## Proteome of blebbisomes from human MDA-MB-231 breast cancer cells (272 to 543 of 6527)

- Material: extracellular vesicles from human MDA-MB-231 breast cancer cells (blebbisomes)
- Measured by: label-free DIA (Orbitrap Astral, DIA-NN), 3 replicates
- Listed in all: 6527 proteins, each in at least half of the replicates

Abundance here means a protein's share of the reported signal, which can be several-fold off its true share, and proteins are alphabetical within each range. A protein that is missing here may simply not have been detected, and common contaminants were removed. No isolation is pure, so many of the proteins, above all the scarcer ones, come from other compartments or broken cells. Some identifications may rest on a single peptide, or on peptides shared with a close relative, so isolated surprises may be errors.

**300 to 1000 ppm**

| Gene name | Name |
| --- | --- |
| ABCB7 | Iron-sulfur clusters transporter ABCB7, mitochondrial |
| ACAD9 | Complex I assembly factor ACAD9, mitochondrial |
| ACADM | Medium-chain specific acyl-CoA dehydrogenase, mitochondrial |
| ACADVL | Very long-chain specific acyl-CoA dehydrogenase, mitochondrial |
| ACLY | ATP-citrate synthase |
| ACO2 | Aconitate hydratase, mitochondrial |
| ACOT9 | Acyl-coenzyme A thioesterase 9, mitochondrial |
| ACTBL2 | Beta-actin-like protein 2 |
| ACTR3 | Actin-related protein 3 |
| ADAM10 | Disintegrin and metalloproteinase domain-containing protein 10 |
| AHCY | Adenosylhomocysteinase |
| AK2 | Adenylate kinase 2, mitochondrial |
| ALDH2 | Aldehyde dehydrogenase, mitochondrial |
| ALDH7A1 | Alpha-aminoadipic semialdehyde dehydrogenase |
| AP2A1 | AP-2 complex subunit alpha-1 |
| AP2B1 | AP-2 complex subunit beta |
| AP2M1 | AP-2 complex subunit mu |
| AP2S1 | AP-2 complex subunit sigma |
| APLP2 | Amyloid beta precursor like protein 2 |
| APOO | MICOS complex subunit MIC26 |
| ARF1 | ADP-ribosylation factor 1 |
| ARF6 | ADP-ribosylation factor 6 |
| ARL8B | ADP-ribosylation factor-like protein 8B |
| ARPC3 | Actin-related protein 2/3 complex subunit 3 |
| ARPC4 | Actin-related protein 2/3 complex subunit 4 |
| ATP2A2 | Sarcoplasmic/endoplasmic reticulum calcium ATPase 2 |
| ATP5ME | ATP synthase F(0) complex subunit e, mitochondrial |
| ATP5MK | ATP synthase F(0) complex subunit k, mitochondrial |
| ATP6V0D1 | V-type proton ATPase subunit d 1 |
| BAK1 | Bcl-2 homologous antagonist/killer |
| BCAP31 | B-cell receptor-associated protein 31 |
| BDH1 | D-beta-hydroxybutyrate dehydrogenase, mitochondrial |
| CALU | Calumenin |
| CAPN2 | Calpain-2 catalytic subunit |
| CAPZA1 | F-actin-capping protein subunit alpha-1 |
| CCT2 | T-complex protein 1 subunit beta |
| CCT3 | T-complex protein 1 subunit gamma |
| CCT4 | T-complex protein 1 subunit delta |
| CCT6A | T-complex protein 1 subunit zeta |
| CCT7 | T-complex protein 1 subunit eta |
| CCT8 | T-complex protein 1 subunit theta |
| CD55 | Complement decay-accelerating factor |
| CD59 | CD59 glycoprotein |
| CD63 | CD63 antigen |
| CD81 | CD81 antigen |
| CD82 | CD82 antigen |
| CISD2 | CDGSH iron-sulfur domain-containing protein 2 |
| CNP | 2',3'-cyclic-nucleotide 3'-phosphodiesterase |
| COL13A1 | Collagen alpha-1(XIII) chain |
| COPA | Coatomer subunit alpha |
| CPD | Carboxypeptidase D |
| CPT1A | Carnitine O-palmitoyltransferase 1, liver isoform |
| CREBRF | CREB3 regulatory factor |
| CSE1L | Exportin-2 |
| CUTA | Protein CutA |
| DAP3 | Small ribosomal subunit protein mS29 |
| DECR1 | 2,4-dienoyl-CoA reductase [(3E)-enoyl-CoA-producing], mitochondrial |
| DERL1 | Derlin-1 |
| DHCR7 | 7-dehydrocholesterol reductase |
| DLAT | Dihydrolipoyllysine-residue acetyltransferase component of pyruvate dehydrogenase complex, mitochondrial |
| DPM1 | Dolichol-phosphate mannosyltransferase subunit 1 |
| DYNC1H1 | Cytoplasmic dynein 1 heavy chain 1 |
| ECE1 | Endothelin-converting enzyme 1 |
| ECHS1 | Enoyl-CoA hydratase, mitochondrial |
| EDIL3 | EGF-like repeat and discoidin I-like domain-containing protein 3 |
| EEF1B2 | Elongation factor 1-beta |
| EEF1D | Elongation factor 1-delta |
| EGFR | Epidermal growth factor receptor |
| EHD1 | EH domain-containing protein 1 |
| EIF3K | Eukaryotic translation initiation factor 3 subunit K |
| EIF5A | Eukaryotic translation initiation factor 5A-1 |
| ELOVL5 | Very long chain fatty acid elongase 5 |
| EMC1 | ER membrane protein complex subunit 1 |
| EMP3 | Epithelial membrane protein 3 |
| ERO1A | ERO1-like protein alpha |
| EZR | Ezrin |
| FAM162A | Protein FAM162A |
| FAM210A | Protein FAM210A |
| FDPS | Farnesyl pyrophosphate synthase |
| FH | Fumarate hydratase, mitochondrial |
| FKBP1A | Peptidyl-prolyl cis-trans isomerase FKBP1A |
| FKBP2 | Peptidyl-prolyl cis-trans isomerase FKBP2 |
| FLNC | Filamin-C |
| FLOT2 | Flotillin-2 |
| FTL | Ferritin light chain |
| GNA13 | Guanine nucleotide-binding protein subunit alpha-13 |
| GOLGA7 | Golgin subfamily A member 7 |
| GPRC5A | Retinoic acid-induced protein 3 |
| GRPEL1 | GrpE protein homolog 1, mitochondrial |
| H2BC3 | Histone H2B type 1-B |
| HACD3 | Very-long-chain (3R)-3-hydroxyacyl-CoA dehydratase 3 |
| HADH | Hydroxyacyl-coenzyme A dehydrogenase, mitochondrial |
| HIGD1A | HIG1 domain family member 1A, mitochondrial |
| HRAS | GTPase HRas |
| HSD17B10 | 3-hydroxyacyl-CoA dehydrogenase type-2 |
| HSD17B12 | Very-long-chain 3-oxoacyl-CoA reductase |
| HSPA1A | Heat shock 70 kDa protein 1A |
| IARS1 | Isoleucine--tRNA ligase, cytoplasmic |
| IARS2 | Isoleucine--tRNA ligase, mitochondrial |
| IFITM3 | Interferon-induced transmembrane protein 3 |
| IKBIP | Inhibitor of nuclear factor kappa-B kinase-interacting protein |
| IPO7 | Importin-7 |
| ITGA2 | Integrin alpha-2 |
| ITM2B | Integral membrane protein 2B |
| KPNA2 | Importin subunit alpha-1 |
| KRT8 | Keratin, type II cytoskeletal 8 |
| LAPTM5 | Lysosomal-associated transmembrane protein 5 |
| LBR | Delta(14)-sterol reductase LBR |
| LDLR | Low-density lipoprotein receptor |
| LGALS3BP | Galectin-3-binding protein |
| LNPEP | Leucyl-cystinyl aminopeptidase |
| LONP1 | Lon protease homolog, mitochondrial |
| LRRC59 | Leucine-rich repeat-containing protein 59 |
| LSS | Lanosterol synthase |
| MAGT1 | Dolichyl-diphosphooligosaccharide--protein glycosyltransferase subunit MAGT1 |
| MBOAT7 | Membrane-bound acylglycerophosphatidylinositol O-acyltransferase MBOAT7 |
| MCAM | Cell surface glycoprotein MUC18 |
| MDH1 | Malate dehydrogenase, cytoplasmic |
| MGST1 | Microsomal glutathione S-transferase 1 |
| MGST2 | Microsomal glutathione S-transferase 2 |
| MICOS13 | MICOS complex subunit MIC13 |
| MLEC | Malectin |
| MRPL1 | Large ribosomal subunit protein uL1m |
| MRPL12 | Large ribosomal subunit protein bL12m |
| MRPL41 | Large ribosomal subunit protein mL41 |
| MRPS16 | Small ribosomal subunit protein bS16m |
| MRPS17 | Small ribosomal subunit protein uS17m |
| MRPS2 | Small ribosomal subunit protein uS2m |
| MRPS34 | Small ribosomal subunit protein mS34 |
| MRPS7 | Small ribosomal subunit protein uS7m |
| MTCH1 | Mitochondrial carrier homolog 1 |
| MTX2 | Metaxin-2 |
| MYO5A | Unconventional myosin-Va |
| NACA | Nascent polypeptide-associated complex subunit alpha, muscle-specific form |
| NAMPT | Nicotinamide phosphoribosyltransferase |
| NAP1L1 | Nucleosome assembly protein 1-like 1 |
| NCSTN | Nicastrin |
| NDFIP1 | NEDD4 family-interacting protein 1 |
| NDUFA13 | NADH dehydrogenase [ubiquinone] 1 alpha subcomplex subunit 13 |
| NDUFA3 | NADH dehydrogenase [ubiquinone] 1 alpha subcomplex subunit 3 |
| NDUFA4 | Cytochrome c oxidase subunit NDUFA4 |
| NDUFA5 | NADH dehydrogenase [ubiquinone] 1 alpha subcomplex subunit 5 |
| NDUFB1 | NADH dehydrogenase [ubiquinone] 1 beta subcomplex subunit 1 |
| NDUFB11 | NADH dehydrogenase [ubiquinone] 1 beta subcomplex subunit 11, mitochondrial |
| NDUFB3 | NADH dehydrogenase [ubiquinone] 1 beta subcomplex subunit 3 |
| NDUFB4 | NADH dehydrogenase [ubiquinone] 1 beta subcomplex subunit 4 |
| NDUFB8 | NADH dehydrogenase [ubiquinone] 1 beta subcomplex subunit 8, mitochondrial |
| NECTIN2 | Nectin-2 |
| NIBAN2 | Protein Niban 2 |
| NPTN | Neuroplastin |
| NRAS | GTPase NRas |
| OAT | Ornithine aminotransferase, mitochondrial |
| OGDH | 2-oxoglutarate dehydrogenase complex component E1 |
| OLA1 | Obg-like ATPase 1 |
| OPA1 | Dynamin-like GTPase OPA1, mitochondrial |
| OSTC | Oligosaccharyltransferase complex subunit OSTC |
| OXA1L | Mitochondrial inner membrane protein OXA1L |
| PAFAH1B2 | Platelet-activating factor acetylhydrolase IB subunit alpha2 |
| PAFAH1B3 | Platelet-activating factor acetylhydrolase IB subunit alpha1 |
| PARK7 | Parkinson disease protein 7 |
| PCBP1 | Poly(rC)-binding protein 1 |
| PCBP2 | Poly(rC)-binding protein 2 |
| PCYOX1 | Prenylcysteine oxidase 1 |
| PDCD6IP | Programmed cell death 6-interacting protein |
| PDHA1 | Pyruvate dehydrogenase E1 component subunit alpha, somatic form, mitochondrial |
| PDHB | Pyruvate dehydrogenase E1 component subunit beta, mitochondrial |
| PDIA4 | Protein disulfide-isomerase A4 |
| PDLIM7 | PDZ and LIM domain protein 7 |
| PEBP1 | Phosphatidylethanolamine-binding protein 1 |
| PGAM1 | Phosphoglycerate mutase 1 |
| PGAM5 | Serine/threonine-protein phosphatase PGAM5, mitochondrial |
| PGRMC1 | Membrane-associated progesterone receptor component 1 |
| PLEC | Plectin |
| PODXL | Podocalyxin |
| PPP2R1A | Serine/threonine-protein phosphatase 2A 65 kDa regulatory subunit A alpha isoform |
| PPP3CA | Protein phosphatase 3 catalytic subunit alpha |
| PRDX4 | Peroxiredoxin-4 |
| PSMC3 | 26S proteasome regulatory subunit 6A |
| PSMD2 | 26S proteasome non-ATPase regulatory subunit 2 |
| PSMD6 | 26S proteasome non-ATPase regulatory subunit 6 |
| PSMD8 | 26S proteasome non-ATPase regulatory subunit 8 |
| PTTG1IP | Pituitary tumor-transforming gene 1 protein-interacting protein |
| PVR | Poliovirus receptor |
| PYCR2 | Pyrroline-5-carboxylate reductase 2 |
| PYGL | Glycogen phosphorylase, liver form |
| RAB11A | Ras-related protein Rab-11A |
| RAB1B | Ras-related protein Rab-1B |
| RAB2A | Ras-related protein Rab-2A |
| RACK1 | Small ribosomal subunit protein RACK1 |
| RAN | GTP-binding nuclear protein Ran |
| RAP2B | Ras-related protein Rap-2b |
| RCN1 | Reticulocalbin-1 |
| RDH11 | Retinol dehydrogenase 11 |
| RNF149 | E3 ubiquitin-protein ligase RNF149 |
| RPL13A | Large ribosomal subunit protein uL13 |
| RPL15 | Large ribosomal subunit protein eL15 |
| RPL30 | Large ribosomal subunit protein eL30 |
| RPL7 | Large ribosomal subunit protein uL30 |
| RPL7A | Large ribosomal subunit protein eL8 |
| RPS13 | Small ribosomal subunit protein uS15 |
| RPS15A | Small ribosomal subunit protein uS8 |
| RPS16 | Small ribosomal subunit protein uS9 |
| RPS18 | Small ribosomal subunit protein uS13 |
| RPS2 | Small ribosomal subunit protein uS5 |
| RPS3 | Small ribosomal subunit protein uS3 |
| RPS3A | Small ribosomal subunit protein eS1 |
| RPS4X | Small ribosomal subunit protein eS4, X isoform |
| RPS6 | Small ribosomal subunit protein eS6 |
| RPS8 | Small ribosomal subunit protein eS8 |
| RUVBL2 | RuvB-like 2 |
| SAR1A | Small COPII coat GTPase SAR1A |
| SCCPDH | Saccharopine dehydrogenase-like oxidoreductase |
| SDCBP | Syntenin-1 |
| SDHA | Succinate dehydrogenase [ubiquinone] flavoprotein subunit, mitochondrial |
| SEC11A | Signal peptidase complex catalytic subunit SEC11A |
| SEC61A1 | Protein transport protein Sec61 subunit alpha isoform 1 |
| SEC61B | Protein transport protein Sec61 subunit beta |
| SERPINH1 | Serpin H1 |
| SLC35A4 | SLC35A4 upstream open reading frame protein |
| SLC35B2 | Adenosine 3'-phospho 5'-phosphosulfate transporter 1 |
| SLC39A14 | Metal cation symporter ZIP14 |
| SLC44A2 | Choline transporter-like protein 2 |
| SLC4A2 | Anion exchange protein 2 |
| SOD2 | Superoxide dismutase [Mn], mitochondrial |
| SPTAN1 | Spectrin alpha chain, non-erythrocytic 1 |
| SPTBN1 | Spectrin beta chain, non-erythrocytic 1 |
| SQOR | Sulfide:quinone oxidoreductase, mitochondrial |
| SQSTM1 | Sequestosome-1 |
| STEAP3 | Metalloreductase STEAP3 |
| STT3B | Dolichyl-diphosphooligosaccharide--protein glycosyltransferase subunit STT3B |
| SURF4 | Surfeit locus protein 4 |
| SYNCRIP | Heterogeneous nuclear ribonucleoprotein Q |
| TAGLN2 | Transgelin-2 |
| TALDO1 | Transaldolase |
| TARS1 | Threonine--tRNA ligase 1, cytoplasmic |
| TCP1 | T-complex protein 1 subunit alpha |
| TFAM | Transcription factor A, mitochondrial |
| THBS1 | Thrombospondin-1 |
| TIMM22 | Mitochondrial import inner membrane translocase subunit Tim22 |
| TIMM50 | Mitochondrial import inner membrane translocase subunit TIM50 |
| TLN1 | Talin-1 |
| TM9SF2 | Transmembrane 9 superfamily member 2 |
| TM9SF3 | Transmembrane 9 superfamily member 3 |
| TM9SF4 | Transmembrane 9 superfamily member 4 |
| TMBIM1 | Protein lifeguard 3 |
| TMCO1 | Calcium load-activated calcium channel |
| TMED5 | Transmembrane emp24 domain-containing protein 5 |
| TMEM11 | Transmembrane protein 11, mitochondrial |
| TMEM123 | Porimin |
| TMEM126A | Transmembrane protein 126A |
| TMEM160 | Transmembrane protein 160 |
| TMEM43 | Transmembrane protein 43 |
| TMEM63A | Mechanosensitive cation channel TMEM63A |
| TMEM65 | Transmembrane protein 65 |
| TMEM70 | Transmembrane protein 70, mitochondrial |
| TNFRSF10B | Tumor necrosis factor receptor superfamily member 10B |
| TOR1AIP1 | Torsin-1A-interacting protein 1 |
| TRAM1 | Translocating chain-associated membrane protein 1 |
| TRAP1 | Heat shock protein 75 kDa, mitochondrial |
| TUBB4A | Tubulin beta-4A chain |
| TXNRD1 | Thioredoxin reductase 1, cytoplasmic |
| UBA1 | Ubiquitin-like modifier-activating enzyme 1 |
| UBE2D3 | Ubiquitin-conjugating enzyme E2 D3 |
| UQCRC2 | Cytochrome b-c1 complex subunit 2, mitochondrial |
| UQCRFS1 | Cytochrome b-c1 complex subunit Rieske, mitochondrial |
| VCL | Vinculin |
| VCP | Transitional endoplasmic reticulum ATPase |
| VPS13A | Intermembrane lipid transfer protein VPS13A |
| YME1L1 | ATP-dependent zinc metalloprotease YME1L1 |
| YWHAG | 14-3-3 protein gamma |
| YWHAQ | 14-3-3 protein theta |
| ZDHHC20 | Palmitoyltransferase ZDHHC20 |